# Halotolerance protein HAL1 (HAL1), Saccharomyces cerevisiae [Q01766]

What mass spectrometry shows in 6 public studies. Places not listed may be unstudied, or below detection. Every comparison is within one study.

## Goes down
Zeocin vs untreated, in arp8 deletion cells, in whole-cell extract of alpha-factor G1-arrested Saccharomyces cerevisiae cells: 1.4-fold (n=3)

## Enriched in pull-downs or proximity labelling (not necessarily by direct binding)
DestniID-Odc1 proximity labeling vs empty-vector control, in streptavidin pull-downs of desthiobiotin-labeled proteins from Saccharomyces cerevisiae cells: quantified only in DestniID-Odc1 (n=3)

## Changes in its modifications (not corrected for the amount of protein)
S242 phosphorylation (Q01766): rapamycin for 1 h vs untreated, in npr1 deletion cells, in Saccharomyces cerevisiae cells grown in synthetic dextrose complete medium: 2.2-fold higher (n=3)
S242 phosphorylation (Q01766): nocodazole mitotic arrest (90 min) vs early S-phase (30 min) after release from G1, in W303 Saccharomyces cerevisiae cells synchronized in G1 with alpha factor and released: 1.8-fold lower (n=3)
S242 phosphorylation (Q01766): nitrogen starvation vs exponential growth, wild type, in Saccharomyces cerevisiae wild-type cells grown in synthetic dextrose complete medium: 1.7-fold lower (n=6)
T144 phosphorylation (Q01766): 8 days of starvation vs exponential growth, both untreated, in Saccharomyces cerevisiae cells grown in SD medium: quantified only in day 8 untreated (n=3)
T191 phosphorylation (Q01766): 8 days of starvation vs exponential growth, both untreated, in Saccharomyces cerevisiae cells grown in SD medium: quantified only in day 8 untreated (n=3)
T234 phosphorylation (Q01766): rapamycin for 1 h vs untreated, in npr1 deletion cells, in Saccharomyces cerevisiae cells grown in synthetic dextrose complete medium: 2.1-fold higher (n=3)
T234 phosphorylation (Q01766): nitrogen starvation vs exponential growth, wild type, in Saccharomyces cerevisiae wild-type cells grown in synthetic dextrose complete medium: 5-fold lower (n=6)